# SCY1 (Protein kinase-like protein SCY1), Saccharomyces cerevisiae

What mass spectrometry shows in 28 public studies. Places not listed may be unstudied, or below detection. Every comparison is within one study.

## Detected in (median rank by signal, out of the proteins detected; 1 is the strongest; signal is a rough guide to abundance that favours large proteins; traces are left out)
• cultured cells; no. 2500 of 3900 (23 studies, middle half 2000 to 2700)

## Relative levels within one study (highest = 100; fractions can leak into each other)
• fractions of cultured cells: 30 kDa filter retentate 100, 50 kDa filter retentate 67, 100 kDa filter retentate 43

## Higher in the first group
• ethanol vs glucose as carbon source, wild type — Saccharomyces cerevisiae cells — 2.2-fold (n=4)

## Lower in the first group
• tunicamycin (4 h) vs untreated — wild-type Saccharomyces cerevisiae cells grown in SCD medium — 1.6-fold (n=4)

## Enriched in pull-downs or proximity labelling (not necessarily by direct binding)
• GFP-Sgt1 pull-down vs GFP alone, at 30 °C — anti-GFP pull-downs from Saccharomyces cerevisiae cells expressing GFP or GFP-Sgt1 — 2.1-fold (n=4)

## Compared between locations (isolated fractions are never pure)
• Elo3-isolated ER membranes vs whole cell lysate — Saccharomyces cerevisiae cells expressing Elo3 bait grown in SCD complete medium — 2.2-fold higher (n=3)
• Rtn1-isolated ER membranes vs whole cell lysate — Saccharomyces cerevisiae cells expressing Rtn1 bait grown in SCD complete medium — 2.2-fold higher (n=3)

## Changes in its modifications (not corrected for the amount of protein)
• S668 phosphorylation (P53009): nitrogen starvation vs exponential growth, wild type — Saccharomyces cerevisiae wild-type cells grown in synthetic dextrose complete medium — 2.3-fold lower (n=6)
• S669 phosphorylation (P53009): nitrogen starvation vs exponential growth, wild type — Saccharomyces cerevisiae wild-type cells grown in synthetic dextrose complete medium — 4.1-fold lower (n=6)
• S791 phosphorylation (P53009): starvation vs exponential growth — Saccharomyces cerevisiae BY4741 cells — 3-fold lower (n=2)
• T708 phosphorylation (P53009): rapamycin for 1 h vs untreated, in npr1 deletion cells — Saccharomyces cerevisiae cells grown in synthetic dextrose complete medium — 1.6-fold lower (n=3)
• T708 phosphorylation (P53009): nitrogen starvation vs exponential growth, wild type — Saccharomyces cerevisiae wild-type cells grown in synthetic dextrose complete medium — 3-fold lower (n=6)